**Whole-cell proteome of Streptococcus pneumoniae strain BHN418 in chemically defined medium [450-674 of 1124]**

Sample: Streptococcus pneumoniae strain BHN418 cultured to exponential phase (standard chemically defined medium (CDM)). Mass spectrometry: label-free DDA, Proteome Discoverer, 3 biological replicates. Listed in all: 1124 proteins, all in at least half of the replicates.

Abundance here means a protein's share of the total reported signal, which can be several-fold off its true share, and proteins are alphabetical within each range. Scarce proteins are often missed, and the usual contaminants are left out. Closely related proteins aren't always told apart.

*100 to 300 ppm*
* adcA (Zinc-binding lipoprotein AdcA)
* atpC (ATP synthase epsilon chain)
* atpH (ATP synthase subunit delta)
* carA (Carbamoyl phosphate synthase small chain)
* cinA (Putative competence-damage inducible protein)
* cpsD (Tyrosine-protein kinase CpsD)
* dltA (D-alanine--D-alanyl carrier protein ligase)
* exp5 (PTS system glucose-specific EIICBA component)
* exp7 (Probable cation-transporting ATPase exp7)
* exp8 (Putative ABC transporter ATP-binding protein exp8)
* fabH (Beta-ketoacyl-[acyl-carrier-protein] synthase III)
* fabZ (3-hydroxyacyl-[acyl-carrier-protein] dehydratase FabZ)
* folD (Bifunctional protein FolD)
* fructokinase
* glgA (Glycogen synthase)
* hydrolase (namex1989)
* khpA (RNA-binding protein KhpA)
* lacB (Galactose-6-phosphate isomerase subunit LacB)
* luxS (S-ribosylhomocysteine lyase)
* lysozyme
* malQ (4-alpha-glucanotransferase)
* malR (HTH-type transcriptional regulator MalR)
* mecA (Adapter protein MecA)
* mnmA (tRNA-specific 2-thiouridylase MnmA)
* murE (UDP-N-acetylmuramoyl-L-alanyl-D-glutamate--L-lysine ligase)
* murG (UDP-N-acetylglucosamine--N-acetylmuramyl-(pentapeptide) pyrophosphoryl-undecaprenol N-acetylglucosamine transferase)
* murI (Glutamate racemase)
* nadE (NH(3)-dependent NAD(+) synthetase)
* nusB (Transcription antitermination protein NusB)
* pbpX (Penicillin-binding protein 2x)
* pcsB (Peptidoglycan hydrolase PcsB)
* pdxS (Pyridoxal 5'-phosphate synthase subunit PdxS)
* penA (Penicillin-binding protein 2B)
* prmA (Ribosomal protein L11 methyltransferase)
* proA (Gamma-glutamyl phosphate reductase)
* pth (Peptidyl-tRNA hydrolase)
* pyrB (Aspartate carbamoyltransferase catalytic subunit)
* pyrC (Dihydroorotase)
* pyrE (Orotate phosphoribosyltransferase)
* pyrR (Bifunctional protein PyrR)
* queA (S-adenosylmethionine:tRNA ribosyltransferase-isomerase)
* rimP (Ribosome maturation factor RimP)
* rnz (Ribonuclease Z)
* rpiA (Ribose-5-phosphate isomerase A)
* rsmA (Ribosomal RNA small subunit methyltransferase A)
* rsmG (Ribosomal RNA small subunit methyltransferase G)
* rsmH (Ribosomal RNA small subunit methyltransferase H)
* speE (Polyamine aminopropyltransferase)
* sp_0006 (transcription-repair coupling factor)
* SP_0024 (carbonic anhydrase)
* SP_0033 (CoA-binding domain-containing protein)
* SP_0034 (UPF0324 membrane protein SP_0034)
* sp_0038 (acyl carrier protein)
* sp_0054 (phosphoribosylaminoimidazole carboxylase ATPase subunit (EC:4.1.1.21))
* SP_0075 (phosphorylase Pnp/Udp family protein)
* SP_0097 (conserved_domain_protein)
* SP_0098 (DUF4097 domain-containing protein)
* SP_0159 (Nramp family metal ion transporter)
* SP_0182 (methylcrotonoyl-CoA carboxylase)
* SP_0184 (Uncharacterized protein)
* SP_0185 (magnesium transporter CorA family protein)
* SP_0191 (SP-0191-like C-terminal domain-containing protein)
* SP_0204 (acetyltransferase)
* sp_0230 (preprotein translocase subunit SecY)
* SP_0267 (Oxidoreductase)
* sp_0290 (dihydrofolate synthetase)
* sp_0346 (capsular polysaccharide biosynthesis protein Cps4A)
* SP_0373 (THUMP domain-containing protein)
* sp_0374 (Mid-cell-anchor protein)
* sp_0382 (diphosphomevalonate decarboxylase)
* SP_0404 (cell division protein ZapA)
* SP_0496 (Na/Pi cotransporter II-like protein)
* SP_0501 (MerR family transcriptional regulator)
* SP_0521 (HIT family protein)
* SP_0522 (ABC transporter ATP-binding protein)
* sp_0526 (response regulator BlpR)
* SP_0554 (YlxR domain-containing protein)
* sp_0578 (6-phospho-beta-glucosidase)
* sp_0601 (transmembrane protein Vexp3)
* sp_0616 (beta-lactam resistance factor)
* SP_0629 (L,D-Carboxypeptidase)
* SP_0637 (Membrane protein)
* SP_0641 (serine protease)
* sp_0672 (GTP-binding protein HflX)
* SP_0676 (transcriptional regulator)
* sp_0726 (phosphomethylpyrimidine kinase (EC:2.7.4.7))
* SP_0729 (cation transporter E1-E2 family ATPase)
* SP_0744 (cytidine and deoxycytidylate deaminase)
* sp_0752 (branched-chain amino acid ABC transporter ATP-binding protein)
* sp_0753 (branched-chain amino acid ABC transporter ATP-binding protein)
* SP_0786 (ABC transporter ATP-binding protein)
* SP_0787 (ABC transporter, permease protein)
* SP_0794 (MutT/nudix family protein)
* sp_0802 (bifunctional ATP-dependent DNA helicase/DNA polymerase III subunit epsilon)
* SP_0816 (Uncharacterized protein)
* SP_0823 (amino acid ABC transporter permease)
* SP_0858 (Membrane protein)
* SP_0859 (Membrane protein)
* SP_0869 (class-V aminotransferase)
* sp_0872 (D-alanyl-D-alanine carboxypeptidase)
* SP_0877 (PTS system fructose specific transporter subunit IIABC)
* SP_0880 (class-V aminotransferase)
* SP_0886 (type I restriction-modification system, M subunit)
* SP_0922 (carbon-nitrogen hydrolase)
* SP_0927 (LysR family transcriptional regulator)
* sp_0929 (ribosomal large subunit pseudouridine synthase D)
* sp_0966 (adherence and virulence protein A)
* sp_0977 (tellurite resistance protein TehB)
* SP_0985 (regulatory protein)
* SP_0989 (MutT/nudix family protein)
* SP_0990 (Foldase)
* SP_0992 (Regulator of chromosome segregation-like C-terminal domain-containing protein)
* SP_0993 (DNA polymerase III subunit epsilon)
* SP_1003 (Pneumococcal histidine triad protein B)
* SP_1027 (Extracellular protein)
* SP_1029 (Uncharacterized RNA methyltransferase SP_1029)
* SP_1083 (CBS domain-containing protein)
* SP_1110 (bifunctional riboflavin kinase/FMN adenylyltransferase (EC:2.7.1.26 2.7.7.2))
* SP_1112 (DegV domain-containing protein SP_1112)
* SP_1114 (ABC transporter ATP-binding protein)
* SP_1162 (dihydrolipoamide acetyltransferase)
* SP_1163 (acetoin dehydrogenase, E1 component subunit beta)
* SP_1213 (Conserved domain protein)
* SP_1245 (Cof family protein)
* sp_1247 (Chromosome partition protein smc)
* SP_1250 (Conserved domain protein)
* sp_1263 (DNA topoisomerase I (EC:5.99.1.2))
* SP_1280 (Uncharacterized protein)
* SP_1290 (HD domain-containing protein)
* SP_1298 (DHH subfamily 1 protein)
* sp_1369 (prephenate dehydratase (EC:4.2.1.51))
* sp_1373 (prephenate dehydrogenase (EC:1.3.1.12))
* sp_1449 (C3-degrading proteinase)
* SP_1457 (spoU rRNA methylase)
* SP_1460 (amino acid ABC transporter ATP-binding protein)
* SP_1471 (oxidoreductase)
* SP_1472 (oxidoreductase)
* SP_1504 (TPR domain protein)
* SP_1506 (6 phosphogluconolactonase)
* SP_1531 (CsbD-like domain-containing protein)
* SP_1548 (Cell shape-determining protein)
* SP_1550 (glutathione S-transferase)
* SP_1557 (DegV domain-containing protein SP_1557)
* SP_1560 (Lipoprotein)
* sp_1561 (hypothetical protein)
* SP_1563 (Ferredoxin--NADP reductase)
* sp_1589 (hypothetical protein)
* SP_1598 (phosphomethylpyrimidine kinase (EC:2.7.4.7))
* SP_1624 (acyltransferase)
* sp_1665 (hypothetical protein)
* sp_1670 (UDP-N-acetylmuramoylalanyl-D-glutamyl-2,6-diaminopimelate--D-alanyl-D-alanyl ligase)
* SP_1674 (phosphosugar-binding transcriptional regulator)
* SP_1676 (N-acetylneuraminate lyase)
* SP_1710 (nitroreductase)
* sp_1711 (primosomal protein DnaI)
* SP_1714 (GntR family transcriptional regulator)
* SP_1717 (ABC transporter ATP-binding protein)
* SP_1746 (bis(5'-nucleosyl)-tetraphosphatase (symmetrical))
* SP_1748 (CRM domain-containing protein)
* SP_1752 (mechanosensitive ion channel MscS)
* SP_1790 (recombination factor protein RarA)
* SP_1805 (UPF0337 protein SP_1805)
* sp_1816 (anthranilate synthase component II (EC:4.1.3.27))
* SP_1840 (ABC transporter ATP-binding protein/permease)
* SP_1855 (zinc-containing alcohol dehydrogenase)
* sp_1860 (choline transporter)
* SP_1871 (iron-compound ABC transporter ATP-binding protein)
* sp_1900 (biotin--protein ligase (EC:6.3.4.15))
* SP_1924 (Uncharacterized protein)
* SP_1925 (Uncharacterized protein)
* SP_1942 (transcriptional regulator)
* SP_1943 (acetyltransferase)
* SP_1944 (tRNA threonylcarbamoyladenosine biosynthesis protein TsaE)
* sp_2010 (penicillin-binding protein 2A)
* SP_2028 (phosphotyrosine protein phosphatase)
* SP_2064 (HAD superfamily hydrolase)
* SP_2067 (glutamate--cysteine ligase)
* SP_2082 (response regulator)
* sp_2099 (penicillin-binding protein 1B)
* SP_2101 (cation transporter E1-E2 family ATPase)
* SP_2191 (Isoprenylcysteine carboxyl methyltransferase (ICMT) family protein)
* sp_2195 (CtsR family transcriptional regulator)
* SP_2202 (PF06257 family protein)
* sp_2210 (cysteine synthase)
* sp_2218 (rod shape-determining protein MreC)
* sp_2235 (response regulator ComE)
* sp_x1177 (anotationx1177)
* sulA (Dihydropteroate synthase)
* thiM1 (Hydroxyethylthiazole kinase 1)
* thrB (Homoserine kinase)
* thyA (Thymidylate synthase)
* trmB (tRNA (guanine-N(7)-)-methyltransferase)
* trpA (Tryptophan synthase alpha chain)
* uppP (Undecaprenyl-diphosphatase)
* uvrB (UvrABC system protein B)
* walR (Transcriptional regulatory protein WalR)
* ybeY (Endoribonuclease YbeY)
* yidC1 (Membrane protein insertase YidC 1)

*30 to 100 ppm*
* cca (CCA-adding enzyme)
* dhfR (Dihydrofolate reductase)
* ftsK (DNA translocase FtsK)
* nrdR (Transcriptional repressor NrdR)
* ruvB (Holliday junction branch migration complex subunit RuvB)
* spuA (Pullulanase A)
* SP_0021 (deoxyuridine 5'-triphosphate nucleotidohydrolase (EC:3.6.1.23))
* SP_0251 (formate acetyltransferase)
* SP_0454 (Threonine dehydratase)
* sp_0615 (beta-lactam resistance factor)
* SP_0741 (Pyridine nucleotide-disulphide oxidoreductase)
* SP_0801 (Peptidase, U32 family)
* sp_0865 (DNA polymerase III subunits gamma and tau (EC:2.7.7.7))
* sp_0938 (tetrapyrrole methylase)
* SP_1170 (Uncharacterized protein)
* SP_1171 (HAD superfamily hydrolase)
* sp_1260 (copper homeostasis protein CutC)
* SP_1384 (UDP-N-acetylenolpyruvoylglucosamine reductase)
* SP_1393 (HTH gntR-type domain-containing protein)
* SP_1465 (BS_ykrK family protein)
* SP_1878 (CBS_domain_protein)
* SP_1903 (Nucleoside triphosphate/diphosphate phosphatase)
* SP_1963 (CBS domain protein)
* sp_1981 (competenceinduced_protein_Ccs5)
* tsaD (tRNA N6-adenosine threonylcarbamoyltransferase)
* yabA (Replication initiation control protein YabA)
* zmpB (Zinc metalloprotease ZmpB)